Copz1, Coatomer subunit zeta in Rattus norvegicus

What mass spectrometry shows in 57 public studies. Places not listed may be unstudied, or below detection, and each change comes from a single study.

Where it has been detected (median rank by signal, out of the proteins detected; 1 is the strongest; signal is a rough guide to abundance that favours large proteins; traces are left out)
INS-1E cells — rank 810 of 6300 (2 studies, 630 to 980)
PC12 cells — rank 690 of 3700 (2 studies, 360 to 1000)
INS-1 cells — rank 880 of 5000 (1 study)
primary hepatocytes — rank 610 of 2200 (1 study)
cardiac fibroblasts — rank 700 of 2800 (1 study)
glomerulus — rank 1100 of 6200 (1 study)
frontal cortex — rank 1000 of 4800 (1 study)
bone marrow mesenchymal stromal cells — rank 1300 of 7300 (1 study)
cerebral cortex — rank 1000 of 3900 (1 study)
lung — rank 1400 of 7600 (2 studies, 1200 to 1700)
NR8383 cells — rank 1300 of 6000 (1 study)
primitive heart tube — rank 1500 of 7100 (1 study)
kidney — rank 1500 of 6200 (4 studies, 690 to 2000)
kidney tubules — rank 1400 of 5900 (1 study)
astrocytes — rank 1100 of 3700 (1 study)
cardiomyocytes — rank 1300 of 4000 (3 studies, 790 to 2800)
liver — rank 1300 of 3600 (8 studies, middle half 930 to 1400)
trigeminal ganglion — rank 1500 of 4800 (1 study)
Sertoli cells — rank 1500 of 4400 (1 study)
left atrium — rank 1700 of 5600 (1 study)
submandibular gland — rank 1600 of 4700 (1 study)
spermatids — rank 1600 of 4200 (1 study)
right atrium — rank 1900 of 5700 (1 study)
ovary — rank 1200 of 2400 (1 study)
testis — rank 1700 of 4400 (2 studies, 1100 to 2300)
spinal cord — rank 2100 of 6700 (2 studies, 750 to 3400)
oligodendrocyte precursor cells — rank 1500 of 3400 (1 study)
right ventricle — rank 1900 of 5300 (1 study)
cortical neurons — rank 1800 of 4700 (1 study)
heart primordium — rank 2300 of 7200 (1 study)
heart — rank 1900 of 4600 (5 studies, 1600 to 3500)
heart left ventricle — rank 1600 of 3300 (2 studies, 1500 to 1800)
spermatocytes — rank 1900 of 4300 (1 study)
cerebellum molecular layer — rank 2300 of 5100 (1 study)
cultured neuronal cells — rank 2600 of 6300 (1 study)
cerebellar white matter — rank 2400 of 4900 (1 study)
left ventricle — rank 2500 of 5400 (1 study)
hippocampus — rank 2900 of 6800 (4 studies, 1100 to 3200)
atrial cardiomyocytes — rank 2400 of 4400 (1 study)
nucleus accumbens — rank 3000 of 5900 (2 studies, 2700 to 3400)
medial prefrontal cortex — rank 2700 of 4500 (1 study)
thymus — rank 2500 of 3800 (1 study)
R28 cells — rank 2800 of 4200 (1 study)
neurointermediate lobe of pituitary — rank 4200 of 7400 (2 studies, 4000 to 4500)

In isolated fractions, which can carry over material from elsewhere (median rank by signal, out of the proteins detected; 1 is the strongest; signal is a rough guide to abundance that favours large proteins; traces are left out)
INS-1E cells, membranes — rank 290 of 9300 (1 study)
INS-1E cells, nucleus — rank 1400 of 9300 (1 study)
INS-1E cells, cytoplasm — rank 1700 of 6800 (1 study)

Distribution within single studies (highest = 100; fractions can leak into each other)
kidney 100, lung 96, testis 66, skeletal muscle 42
fractions of INS-1E cells: membranes 100, whole 41, nucleus 22, cytoplasm 14

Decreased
3 days of differentiation vs undifferentiated myoblasts — membrane-enriched fraction of rat L6 myoblast cell line differentiated into myotubes — 1.4x (n=3)
7-day myotubes vs undifferentiated myoblasts — membrane-enriched fraction of rat L6 myoblast cell line differentiated into myotubes — 1.6x (n=3)

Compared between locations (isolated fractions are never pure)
defect callus with scaffold vs contralateral bone, diabetic rats, 21 days — femoral bone tissue of rats — 1.5x lower (n=4)
cytoplasm vs total lysate — Rattus norvegicus INS-1E cells — 4x lower (n=3)
membrane fraction vs total lysate — Rattus norvegicus INS-1E cells — 2x higher (n=3)
nucleus vs total lysate — Rattus norvegicus INS-1E cells — 2x lower (n=3)
left atrium vs left ventricle — heart tissue of rats — 2x higher (n=3)
leg muscle vs kidney — Rattus norvegicus — 2.2x lower (n=4)